== Caenorhabditis elegans GCS light chain (gclm-1) ==

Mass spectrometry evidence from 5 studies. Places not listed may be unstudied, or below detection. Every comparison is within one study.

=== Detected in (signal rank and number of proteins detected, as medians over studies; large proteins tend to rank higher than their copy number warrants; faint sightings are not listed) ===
  embryo: rank 800 of 1900 (1 study)
  whole organism: rank 1500 of 4400 (2 studies, 1100 to 1800)
  whole animal: rank 2300 of 4700 (2 studies, 2100 to 2500)